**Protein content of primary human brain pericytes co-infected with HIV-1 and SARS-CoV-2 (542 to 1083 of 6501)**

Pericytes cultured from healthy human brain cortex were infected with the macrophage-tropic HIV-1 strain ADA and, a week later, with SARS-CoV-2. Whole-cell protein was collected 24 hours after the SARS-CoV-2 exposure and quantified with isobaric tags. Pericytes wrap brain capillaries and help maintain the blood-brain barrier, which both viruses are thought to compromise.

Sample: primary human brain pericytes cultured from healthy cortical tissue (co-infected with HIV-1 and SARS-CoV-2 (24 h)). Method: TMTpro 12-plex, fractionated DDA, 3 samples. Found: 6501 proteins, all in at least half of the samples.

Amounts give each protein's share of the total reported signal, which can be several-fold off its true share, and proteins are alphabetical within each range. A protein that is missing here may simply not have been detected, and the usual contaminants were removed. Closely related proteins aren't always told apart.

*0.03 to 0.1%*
Gene name,Description
ABCE1,ATP-binding cassette sub-family E member 1
ACOT7,Cytosolic acyl coenzyme A thioester hydrolase
AFG3L2,Mitochondrial inner membrane m-AAA protease component AFG3L2
AIMP1,Aminoacyl tRNA synthase complex-interacting multifunctional protein 1
AK1,Adenylate kinase isoenzyme 1
AKAP12,A-kinase anchor protein 12
AKR1A1,Aldo-keto reductase family 1 member A1
AKR1C2,Aldo-keto reductase family 1 member C2
ALCAM,CD166 antigen
ALDH3A2,Aldehyde dehydrogenase family 3 member A2
ALYREF,THO complex subunit 4
ANP32A,Acidic leucine-rich nuclear phosphoprotein 32 family member A
ANXA7,Annexin A7
AP2A1,AP-2 complex subunit alpha-1
AP2B1,AP-2 complex subunit beta
AP2M1,AP-2 complex subunit mu
AP3B1,AP-3 complex subunit beta-1
ATL3,Atlastin-3
ATP2B1,Plasma membrane calcium-transporting ATPase 1
ATP5F1E,"ATP synthase F(1) complex subunit epsilon, mitochondrial"
BSG,Basigin
CAD,Multifunctional protein CAD
CAPN1,Calpain-1 catalytic subunit
CAPN2,Calpain-2 catalytic subunit
CARS1,"Cysteine--tRNA ligase, cytoplasmic"
CAVIN2,Caveolae-associated protein 2
CCDC47,PAT complex subunit CCDC47
CD63,CD63 antigen
CDC42,Cell division control protein 42 homolog
CLIC4,Chloride intracellular channel protein 4
CNDP2,Cytosolic non-specific dipeptidase
CNP,"2',3'-cyclic-nucleotide 3'-phosphodiesterase"
COLGALT1,Procollagen galactosyltransferase 1
COTL1,Coactosin-like protein
COX5A,"Cytochrome c oxidase subunit 5A, mitochondrial"
COX6C,Cytochrome c oxidase subunit 6C
CPD,Carboxypeptidase D
CRYBG1,Beta/gamma crystallin domain-containing protein 1
CSTB,Cystatin-B
CTSL,Procathepsin L
CYB5R3,NADH-cytochrome b5 reductase 3
DARS1,"Aspartate--tRNA ligase, cytoplasmic"
DDOST,Dolichyl-diphosphooligosaccharide--protein glycosyltransferase 48 kDa subunit
DDX21,Nucleolar RNA helicase 2
DHX15,ATP-dependent RNA helicase DHX15
DIAPH1,Protein diaphanous homolog 1
DLD,"Dihydrolipoyl dehydrogenase, mitochondrial"
DNAJA1,DnaJ homolog subfamily A member 1
DNM1L,Dynamin-1-like protein
EFHD2,EF-hand domain-containing protein D2
EFTUD2,116 kDa U5 small nuclear ribonucleoprotein component
EIF2S1,Eukaryotic translation initiation factor 2 subunit 1
EIF4A1,Eukaryotic initiation factor 4A-I
EIF4E,Eukaryotic translation initiation factor 4E
EIF4G2,Eukaryotic translation initiation factor 4 gamma 2
EIF5,Eukaryotic translation initiation factor 5
EIF5B,Eukaryotic translation initiation factor 5B
ELOB,Elongin-B
ENPP1,Ectonucleotide pyrophosphatase/phosphodiesterase family member 1
ERAP2,Endoplasmic reticulum aminopeptidase 2
ERGIC1,Endoplasmic reticulum-Golgi intermediate compartment protein 1
ERMP1,Endoplasmic reticulum metallopeptidase 1
ETFA,"Electron transfer flavoprotein subunit alpha, mitochondrial"
FAH,Fumarylacetoacetase
FARSB,Phenylalanine--tRNA ligase beta subunit
FBL,rRNA 2'-O-methyltransferase fibrillarin
FKBP10,Peptidyl-prolyl cis-trans isomerase FKBP10
FKBP1A,Peptidyl-prolyl cis-trans isomerase FKBP1A
FKBP4,Peptidyl-prolyl cis-trans isomerase FKBP4
FUBP3,Far upstream element-binding protein 3
GALNT2,Polypeptide N-acetylgalactosaminyltransferase 2
GOLGA4,Golgin subfamily A member 4
H2AC25,Histone H2A type 3
H3-7,Histone H3-7
H6PD,GDH/6PGL endoplasmic bifunctional protein
HARS1,"Histidine--tRNA ligase, cytoplasmic"
HEBP1,Heme-binding protein 1
HEXB,Beta-hexosaminidase subunit beta
HGS,Hepatocyte growth factor-regulated tyrosine kinase substrate
HINT1,Adenosine 5'-monophosphoramidase HINT1
HK2,Hexokinase-2
HNRNPH1,Heterogeneous nuclear ribonucleoprotein H
HNRNPUL2,Heterogeneous nuclear ribonucleoprotein U-like protein 2
HSPG2,Basement membrane-specific heparan sulfate proteoglycan core protein
IARS2,"Isoleucine--tRNA ligase, mitochondrial"
IFIT1,Antiviral innate immune response effector IFIT1
IMPDH2,Inosine-5'-monophosphate dehydrogenase 2
LAMP1,Lysosome-associated membrane glycoprotein 1
LNPEP,Leucyl-cystinyl aminopeptidase
LONP1,"Lon protease homolog, mitochondrial"
MACROH2A1,Core histone macro-H2A.1
MARS1,"Methionine--tRNA ligase, cytoplasmic"
MCM2,DNA replication licensing factor MCM2
MCM3,DNA replication licensing factor MCM3
MCM6,DNA replication licensing factor MCM6
MIA3,Transport and Golgi organization protein 1 homolog
NAA15,"N-alpha-acetyltransferase 15, NatA auxiliary subunit"
NAP1L4,Nucleosome assembly protein 1-like 4
NAPG,Gamma-soluble NSF attachment protein
NDUFA4,Cytochrome c oxidase subunit NDUFA4
NDUFS1,"NADH-ubiquinone oxidoreductase 75 kDa subunit, mitochondrial"
NDUFS3,"NADH dehydrogenase [ubiquinone] iron-sulfur protein 3, mitochondrial"
NME1,Nucleoside diphosphate kinase A
NOP56,Nucleolar protein 56
NSFL1C,NSFL1 cofactor p47
NUP153,Nuclear pore complex protein Nup153
OGDH,2-oxoglutarate dehydrogenase complex component E1
OLA1,Obg-like ATPase 1
OPA1,"Dynamin-like GTPase OPA1, mitochondrial"
OXCT1,"Succinyl-CoA:3-ketoacid coenzyme A transferase 1, mitochondrial"
P3H1,Prolyl 3-hydroxylase 1
PCBP1,Poly(rC)-binding protein 1
PDHA1,"Pyruvate dehydrogenase E1 component subunit alpha, somatic form, mitochondrial"
PGRMC1,Membrane-associated progesterone receptor component 1
PLOD1,"Procollagen-lysine,2-oxoglutarate 5-dioxygenase 1"
PLOD3,Multifunctional procollagen lysine hydroxylase and glycosyltransferase LH3
PNN,Pinin
POR,NADPH--cytochrome P450 reductase
PPM1G,Protein phosphatase 1G
PPP1R12A,Protein phosphatase 1 regulatory subunit 12A
PPP1R7,Protein phosphatase 1 regulatory subunit 7
PRDX4,Peroxiredoxin-4
PRDX5,"Peroxiredoxin-5, mitochondrial"
PREP,Prolyl endopeptidase
PRKAR1A,cAMP-dependent protein kinase type I-alpha regulatory subunit
PRMT1,Protein arginine N-methyltransferase 1
PRPF19,Pre-mRNA-processing factor 19
PRPF40A,Pre-mRNA-processing factor 40 homolog A
PRRC1,Protein PRRC1
PSMA4,Proteasome subunit alpha type-4
PSMA6,Proteasome subunit alpha type-6
PSMA7,Proteasome subunit alpha type-7
PSMB7,Proteasome subunit beta type-7
PSMC5,26S proteasome regulatory subunit 8
PSMD11,26S proteasome non-ATPase regulatory subunit 11
PSMD13,26S proteasome non-ATPase regulatory subunit 13
PSME3,Proteasome activator complex subunit 3
PYGL,"Glycogen phosphorylase, liver form"
RAB1A,Ras-related protein Rab-1A
RAI14,Ankycorbin
RANGAP1,Ran GTPase-activating protein 1
RHOA,Transforming protein RhoA
RIGI,Antiviral innate immune response receptor RIG-I
RPL10,Large ribosomal subunit protein uL16
RPL11,Large ribosomal subunit protein uL5
RPL17,Large ribosomal subunit protein uL22
RPL18,Large ribosomal subunit protein eL18
RPL18A,Large ribosomal subunit protein eL20
RPL22,Large ribosomal subunit protein eL22
RPL23,Large ribosomal subunit protein uL14
RPL27A,Large ribosomal subunit protein uL15
RPL32,Large ribosomal subunit protein eL32
RPL34,Large ribosomal subunit protein eL34
RPLP0,Large ribosomal subunit protein uL10
RPS12,Small ribosomal subunit protein eS12
RPS15A,Small ribosomal subunit protein uS8
RPS24,Small ribosomal subunit protein eS24
RSL1D1,Ribosomal L1 domain-containing protein 1
RUVBL1,RuvB-like 1
S100A13,Protein S100-A13
SAFB,Scaffold attachment factor B1
SARNP,SAP domain-containing ribonucleoprotein
SARS1,"Serine--tRNA ligase, cytoplasmic"
SDHA,"Succinate dehydrogenase [ubiquinone] flavoprotein subunit, mitochondrial"
SEPTIN7,Septin-7
SF1,Splicing factor 1
SFXN1,Sideroflexin-1
SKP1,S-phase kinase-associated protein 1
SLK,STE20-like serine/threonine-protein kinase
SMC1A,Structural maintenance of chromosomes protein 1A
SNRPA1,U2 small nuclear ribonucleoprotein A'
SNW1,SNW domain-containing protein 1
SNX1,Sorting nexin-1
SRP14,Signal recognition particle 14 kDa protein
SRP72,Signal recognition particle subunit SRP72
SRRM2,Serine/arginine repetitive matrix protein 2
SRSF6,Serine/arginine-rich splicing factor 6
SRSF7,Serine/arginine-rich splicing factor 7
SSRP1,FACT complex subunit SSRP1
STMN1,Stathmin
STRAP,Serine-threonine kinase receptor-associated protein
SUCLA2,"Succinate--CoA ligase [ADP-forming] subunit beta, mitochondrial"
TBCA,Tubulin-specific chaperone A
TFG,Protein TFG
TJP2,Tight junction protein 2
TMED10,Transmembrane emp24 domain-containing protein 10
TMED9,Transmembrane emp24 domain-containing protein 9
TPM4,Tropomyosin alpha-4 chain
TRAP1,"Heat shock protein 75 kDa, mitochondrial"
TRIP11,Thyroid receptor-interacting protein 11
TUBB,Tubulin beta chain
TYMP,Thymidine phosphorylase
UBA6,Ubiquitin-like modifier-activating enzyme 6
UBR4,E3 ubiquitin-protein ligase UBR4
UBTF,Nucleolar transcription factor 1
USP5,Ubiquitin carboxyl-terminal hydrolase 5
VAPB,Vesicle-associated membrane protein-associated protein B/C
WARS1,"Tryptophan--tRNA ligase, cytoplasmic"
XPO1,Exportin-1

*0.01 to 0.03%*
Gene name,Protein
ABCC1,Multidrug resistance-associated protein 1
ACOT9,"Acyl-coenzyme A thioesterase 9, mitochondrial"
ADA,Adenosine deaminase
AK4,"Adenylate kinase 4, mitochondrial"
AKR1C3,Aldo-keto reductase family 1 member C3
ALDH1B1,"Aldehyde dehydrogenase X, mitochondrial"
ALDH6A1,"Methylmalonate-semialdehyde/malonate-semialdehyde dehydrogenase [acylating], mitochondrial"
ANP32B,Acidic leucine-rich nuclear phosphoprotein 32 family member B
APEH,Acylamino-acid-releasing enzyme
APEX1,DNA repair nuclease/redox regulator APEX1
API5,Apoptosis inhibitor 5
APOL2,Apolipoprotein L2
ARFIP1,Arfaptin-1
ARHGAP1,Rho GTPase-activating protein 1
ARL6IP1,ADP-ribosylation factor-like protein 6-interacting protein 1
ARL6IP5,PRA1 family protein 3
ATP5IF1,"ATPase inhibitor, mitochondrial"
ATP5ME,"ATP synthase F(0) complex subunit e, mitochondrial"
ATP5PB,"ATP synthase peripheral stalk subunit b, mitochondrial"
ATP6V1B2,"V-type proton ATPase subunit B, brain isoform"
ATP6V1E1,V-type proton ATPase subunit E 1
ATXN2L,Ataxin-2-like protein
BLVRA,Biliverdin reductase A
CACYBP,Calcyclin-binding protein
CALM3,Calmodulin-3
CAPG,Macrophage-capping protein
CAVIN3,Caveolae-associated protein 3
CBR1,Carbonyl reductase [NADPH] 1
CBX3,Chromobox protein homolog 3
CCAR2,Cell cycle and apoptosis regulator protein 2
CCDC124,Coiled-coil domain-containing protein 124
CDC5L,Cell division cycle 5-like protein
CDK5RAP3,CDK5 regulatory subunit-associated protein 3
CES1,Liver carboxylesterase 1
CFL2,Cofilin-2
CHMP4B,Charged multivesicular body protein 4b
CISD2,CDGSH iron-sulfur domain-containing protein 2
CKAP5,Cytoskeleton-associated protein 5
CLINT1,Clathrin interactor 1
CLIP1,CAP-Gly domain-containing linker protein 1
CLTA,Clathrin light chain A
CNBP,CCHC-type zinc finger nucleic acid binding protein
CNN2,Calponin-2
CNPY2,Protein canopy homolog 2
COPE,Coatomer subunit epsilon
COPS4,COP9 signalosome complex subunit 4
CORO1B,Coronin-1B
COX5B,"Cytochrome c oxidase subunit 5B, mitochondrial"
CPNE3,Copine-3
CRAT,Carnitine O-acetyltransferase
CRTAP,Cartilage-associated protein
CRYZ,Quinone oxidoreductase
CTNND1,Catenin delta-1
CTSA,Lysosomal protective protein
CYB5B,Cytochrome b5 type B
CYC1,"Cytochrome c1, heme protein, mitochondrial"
DDX17,Probable ATP-dependent RNA helicase DDX17
DHRS4,Dehydrogenase/reductase SDR family member 4
DKC1,H/ACA ribonucleoprotein complex subunit DKC1
DLAT,"Dihydrolipoyllysine-residue acetyltransferase component of pyruvate dehydrogenase complex, mitochondrial"
DNAJB1,DnaJ homolog subfamily B member 1
DNAJB11,DnaJ homolog subfamily B member 11
DNAJC7,DnaJ homolog subfamily C member 7
DNM2,Dynamin-2
DPP3,Dipeptidyl peptidase 3
DSTN,Destrin
DTX3L,E3 ubiquitin-protein ligase DTX3L
DTYMK,Thymidylate kinase
DUT,"Deoxyuridine 5'-triphosphate nucleotidohydrolase, mitochondrial"
EBNA1BP2,Probable rRNA-processing protein EBP2
ECH1,"Delta(3,5)-Delta(2,4)-dienoyl-CoA isomerase, mitochondrial"
ECI2,Enoyl-CoA delta isomerase 2
ECPAS,Proteasome adapter and scaffold protein ECM29
EIF2S2,Eukaryotic translation initiation factor 2 subunit 2
EIF3E,Eukaryotic translation initiation factor 3 subunit E
EIF3G,Eukaryotic translation initiation factor 3 subunit G
EIF3I,Eukaryotic translation initiation factor 3 subunit I
EIF3L,Eukaryotic translation initiation factor 3 subunit L
EIF4A3,Eukaryotic initiation factor 4A-III
EIF4G3,Eukaryotic translation initiation factor 4 gamma 3
ELAVL1,ELAV-like protein 1
ELOC,Elongin-C
EMD,Emerin
ENAH,Protein enabled homolog
EPB41L2,Band 4.1-like protein 2
EPS15L1,Epidermal growth factor receptor substrate 15-like 1
EPS8,Epidermal growth factor receptor kinase substrate 8
ERC1,ELKS/Rab6-interacting/CAST family member 1
ERO1A,ERO1-like protein alpha
ETHE1,"Persulfide dioxygenase ETHE1, mitochondrial"
FABP5,Fatty acid-binding protein 5
FAM120A,Constitutive coactivator of PPAR-gamma-like protein 1
FAM162A,Protein FAM162A
FAM50A,Protein FAM50A
FEN1,Flap endonuclease 1
FKBP7,Peptidyl-prolyl cis-trans isomerase FKBP7
FLII,Protein flightless-1 homolog
FLOT1,Flotillin-1
FLOT2,Flotillin-2
FSCN1,Fascin
FYCO1,FYVE and coiled-coil domain-containing protein 1
GBA1,Lysosomal acid glucosylceramidase
GBF1,Golgi-specific brefeldin A-resistance guanine nucleotide exchange factor 1
GBP2,Guanylate-binding protein 2
GLB1,Beta-galactosidase
GLO1,Lactoylglutathione lyase
GLRX3,Glutaredoxin-3
GMPS,GMP synthase [glutamine-hydrolyzing]
GNS,N-acetylglucosamine-6-sulfatase
GOLGA2,Golgin subfamily A member 2
GOLGA3,Golgin subfamily A member 3
GPC1,Glypican-1
GPD2,"Glycerol-3-phosphate dehydrogenase, mitochondrial"
GPX8,Probable glutathione peroxidase 8
GRHPR,Glyoxylate reductase/hydroxypyruvate reductase
GSS,Glutathione synthetase
GSTK1,Glutathione S-transferase kappa 1
H1-10,Histone H1.10
H1-2,Histone H1.2
H1-3,Histone H1.3
H2AZ2,Histone H2A.V
HCFC1,Host cell factor 1
HDGFL2,Hepatoma-derived growth factor-related protein 2
HEBP2,Heme-binding protein 2
HLA-C,"HLA class I histocompatibility antigen, C alpha chain"
HMGCL,"Hydroxymethylglutaryl-CoA lyase, mitochondrial"
HMOX2,Heme oxygenase 2
HNRNPA0,Heterogeneous nuclear ribonucleoprotein A0
HNRNPH3,Heterogeneous nuclear ribonucleoprotein H3
HPCAL1,Hippocalcin-like protein 1
HSDL2,Hydroxysteroid dehydrogenase-like protein 2
HSPH1,Heat shock protein 105 kDa
HTATIP2,Protein HTATIP2
HTRA1,Serine protease HTRA1
IDE,Insulin-degrading enzyme
IGF2BP2,Insulin-like growth factor 2 mRNA-binding protein 2
IGF2BP3,Insulin-like growth factor 2 mRNA-binding protein 3
IK,Protein Red
ILK,Scaffold protein ILK
INF2,Inverted formin-2
IPO5,Importin-5
IPO7,Importin-7
ISG15,Ubiquitin-like protein ISG15
ITGA5,Integrin alpha-5
ITPR3,"Inositol 1,4,5-trisphosphate-gated calcium channel ITPR3"
KLC1,Kinesin light chain 1
KYNU,Kynureninase
LAMA4,Laminin subunit alpha-4
LAMB2,Laminin subunit beta-2
LBR,Delta(14)-sterol reductase LBR
LRRC47,Leucine-rich repeat-containing protein 47
LUC7L3,Luc7-like protein 3
LUZP1,Leucine zipper protein 1
MAN2B1,Lysosomal alpha-mannosidase
MAPRE1,Microtubule-associated protein RP/EB family member 1
MAT2B,Methionine adenosyltransferase 2 subunit beta
MCAM,Cell surface glycoprotein MUC18
MCM4,DNA replication licensing factor MCM4
MCM5,DNA replication licensing factor MCM5
MCM7,DNA replication licensing factor MCM7
ME1,NADP-dependent malic enzyme
ME2,"NAD-dependent malic enzyme, mitochondrial"
MESD,LRP chaperone MESD
MFGE8,Lactadherin
MGST3,"Glutathione S-transferase 3, mitochondrial"
MIF,Macrophage migration inhibitory factor
MKI67,Proliferation marker protein Ki-67
MME,Neprilysin
MOGS,Mannosyl-oligosaccharide glucosidase
MRPL11,Large ribosomal subunit protein uL11m
MRPS23,Small ribosomal subunit protein mS23
MRPS31,Small ribosomal subunit protein mS31
MYDGF,Myeloid-derived growth factor
MYO18A,Unconventional myosin-XVIIIa
MYO1C,Unconventional myosin-Ic
NANS,N-acetylneuraminate-9-phosphate synthase
NAP1L1,Nucleosome assembly protein 1-like 1
NAPA,Alpha-soluble NSF attachment protein
NDUFA8,NADH dehydrogenase [ubiquinone] 1 alpha subcomplex subunit 8
NDUFAF2,NADH dehydrogenase [ubiquinone] 1 alpha subcomplex assembly factor 2
NDUFS2,"NADH dehydrogenase [ubiquinone] iron-sulfur protein 2, mitochondrial"
NDUFV1,"NADH dehydrogenase [ubiquinone] flavoprotein 1, mitochondrial"
NENF,Neudesin
NHERF1,Na(+)/H(+) exchange regulatory cofactor NHE-RF1
NID2,Nidogen-2
NPTN,Neuroplastin
NQO1,NAD(P)H dehydrogenase [quinone] 1
NSF,Vesicle-fusing ATPase
NUCB2,Nucleobindin-2
NUDT21,Cleavage and polyadenylation specificity factor subunit 5
NUFIP2,FMR1-interacting protein NUFIP2
NUP93,Nuclear pore complex protein Nup93
NUP98,Nuclear pore complex protein Nup98-Nup96
OAT,"Ornithine aminotransferase, mitochondrial"
OCIAD1,OCIA domain-containing protein 1
OPTN,Optineurin
PABPC1,Polyadenylate-binding protein 1
PABPC4,Polyadenylate-binding protein 4
PAFAH1B2,Platelet-activating factor acetylhydrolase IB subunit alpha2
PARP14,Protein mono-ADP-ribosyltransferase PARP14
PARP9,Protein mono-ADP-ribosyltransferase PARP9
PCMT1,Protein-L-isoaspartate(D-aspartate) O-methyltransferase
PCYT1A,Choline-phosphate cytidylyltransferase A
PDAP1,28 kDa heat- and acid-stable phosphoprotein
PDCD5,Programmed cell death protein 5
PDHX,"Pyruvate dehydrogenase protein X component, mitochondrial"
PDIA5,Protein disulfide-isomerase A5
PDLIM4,PDZ and LIM domain protein 4
PFKL,"ATP-dependent 6-phosphofructokinase, liver type"
PGM2,Phosphopentomutase
PGRMC2,Membrane-associated progesterone receptor component 2
PHGDH,D-3-phosphoglycerate dehydrogenase
PIN1,Peptidyl-prolyl cis-trans isomerase NIMA-interacting 1
PLBD2,Putative phospholipase B-like 2
PLEKHO2,Pleckstrin homology domain-containing family O member 2
PLIN4,Perilipin-4
PLXNB2,Plexin-B2
PNPT1,"Polyribonucleotide nucleotidyltransferase 1, mitochondrial"
PPIF,"Peptidyl-prolyl cis-trans isomerase F, mitochondrial"
PPP1R18,Phostensin
PPP5C,Serine/threonine-protein phosphatase 5
PRCP,Lysosomal Pro-X carboxypeptidase
PRPF6,Pre-mRNA-processing factor 6
PSAP,Prosaposin
PSMA2,Proteasome subunit alpha type-2
PSMB1,Proteasome subunit beta type-1
PSMB2,Proteasome subunit beta type-2
PSMC2,26S proteasome regulatory subunit 7
PSMD12,26S proteasome non-ATPase regulatory subunit 12
PSMD14,26S proteasome non-ATPase regulatory subunit 14
PSMD4,26S proteasome non-ATPase regulatory subunit 4
PSMD5,26S proteasome non-ATPase regulatory subunit 5
PSMD6,26S proteasome non-ATPase regulatory subunit 6
PSMD7,26S proteasome non-ATPase regulatory subunit 7
PSPC1,Paraspeckle component 1
PUF60,Poly(U)-binding-splicing factor PUF60
PURA,Transcriptional activator protein Pur-alpha
RAB10,Ras-related protein Rab-10
RAB13,Ras-related protein Rab-13
RAB14,Ras-related protein Rab-14
RAB3GAP2,Rab3 GTPase-activating protein non-catalytic subunit
RALY,RNA-binding protein Raly
RANBP1,Ran-specific GTPase-activating protein
RAP1GDS1,Rap1 GTPase-GDP dissociation stimulator 1
RBM25,RNA-binding protein 25
RO60,RNA-binding protein RO60
RPA1,Replication protein A 70 kDa DNA-binding subunit
RPL27,Large ribosomal subunit protein eL27
RPL30,Large ribosomal subunit protein eL30
RPL36A,Large ribosomal subunit protein eL42
RPL38,Large ribosomal subunit protein eL38
RPL9,Large ribosomal subunit protein uL6
RPS14,Small ribosomal subunit protein uS11
RPS20,Small ribosomal subunit protein uS10
RPS23,Small ribosomal subunit protein uS12
RPS7,Small ribosomal subunit protein eS7
RRS1,Ribosome biogenesis regulatory protein homolog
RTCB,RNA-splicing ligase RtcB homolog
RTRAF,"RNA transcription, translation and transport factor protein"
SAE1,SUMO-activating enzyme subunit 1
SAP18,Histone deacetylase complex subunit SAP18
SART1,U4/U6.U5 tri-snRNP-associated protein 1
SBDS,Ribosome maturation protein SBDS
SCPEP1,Retinoid-inducible serine carboxypeptidase
SDCBP,Syntenin-1
SDF4,45 kDa calcium-binding protein
SDHB,"Succinate dehydrogenase [ubiquinone] iron-sulfur subunit, mitochondrial"
SEC22B,Vesicle-trafficking protein SEC22b
SEC23A,Protein transport protein Sec23A
SEC23IP,SEC23-interacting protein
SEC24C,Protein transport protein Sec24C
SEC61A1,Protein transport protein Sec61 subunit alpha isoform 1
SELENBP1,Methanethiol oxidase
SEPTIN8,Septin-8
SERPINB6,Serpin B6
SET,Protein SET
SF3A3,Splicing factor 3A subunit 3
SH3BGRL3,SH3 domain-binding glutamic acid-rich-like protein 3
SH3PXD2B,SH3 and PX domain-containing protein 2B
SLC25A1,"Tricarboxylate transport protein, mitochondrial"
SLFN5,Schlafen family member 5
SNRPA,U1 small nuclear ribonucleoprotein A
SNRPD2,Small nuclear ribonucleoprotein Sm D2
SNX3,Sorting nexin-3
SP100,Nuclear autoantigen Sp-100
SPART,Spartin
SPCS2,Signal peptidase complex subunit 2
SQSTM1,Sequestosome-1
SRI,Sorcin
SRP54,Signal recognition particle subunit SRP54
SRP68,Signal recognition particle subunit SRP68
SRP9,Signal recognition particle 9 kDa protein
STAT3,Signal transducer and activator of transcription 3
STIM1,Stromal interaction molecule 1
STK10,Serine/threonine-protein kinase 10
STOM,Stomatin
STT3A,Dolichyl-diphosphooligosaccharide--protein glycosyltransferase subunit STT3A
STT3B,Dolichyl-diphosphooligosaccharide--protein glycosyltransferase subunit STT3B
STX12,Syntaxin-12
SUCLG1,"Succinate--CoA ligase [ADP/GDP-forming] subunit alpha, mitochondrial"
SUMO1,Small ubiquitin-related modifier 1
SVIL,Supervillin
TAP2,Antigen peptide transporter 2
TECR,Very-long-chain enoyl-CoA reductase
THYN1,Thymocyte nuclear protein 1
TIMM44,Mitochondrial import inner membrane translocase subunit TIM44
TJP1,Tight junction protein 1
TMA7,Translation machinery-associated protein 7
TMOD1,Tropomodulin-1
TMOD3,Tropomodulin-3
TMX1,Thioredoxin-related transmembrane protein 1
TMX3,Protein disulfide-isomerase TMX3
TOR1AIP1,Torsin-1A-interacting protein 1
TP53BP1,TP53-binding protein 1
TPD52L2,Tumor protein D54
TPM3,Tropomyosin alpha-3 chain
TPP2,Tripeptidyl-peptidase 2
TRA2B,Transformer-2 protein homolog beta
TRIM25,E3 ubiquitin/ISG15 ligase TRIM25
TRIOBP,TRIO and F-actin-binding protein
TSN,Translin
TUBB6,Tubulin beta-6 chain
TXLNA,Alpha-taxilin
U2AF2,Splicing factor U2AF 65 kDa subunit
U2SURP,U2 snRNP-associated SURP motif-containing protein
UACA,Uveal autoantigen with coiled-coil domains and ankyrin repeats
UBE2M,NEDD8-conjugating enzyme Ubc12
UFL1,E3 UFM1-protein ligase 1
UPF1,Regulator of nonsense transcripts 1
UQCRC1,"Cytochrome b-c1 complex subunit 1, mitochondrial"
UQCRFS1,"Cytochrome b-c1 complex subunit Rieske, mitochondrial"
USP14,Ubiquitin carboxyl-terminal hydrolase 14
USP7,Ubiquitin carboxyl-terminal hydrolase 7
VAT1,Synaptic vesicle membrane protein VAT-1 homolog
VBP1,Prefoldin subunit 3
VPS35,Vacuolar protein sorting-associated protein 35
XRN2,5'-3' exoribonuclease 2
YWHAG,14-3-3 protein gamma
YWHAH,14-3-3 protein eta
ZC3H15,Zinc finger CCCH domain-containing protein 15
ZC3HAV1,Zinc finger CCCH-type antiviral protein 1
ZMPSTE24,CAAX prenyl protease 1 homolog
ZRANB2,Zinc finger Ran-binding domain-containing protein 2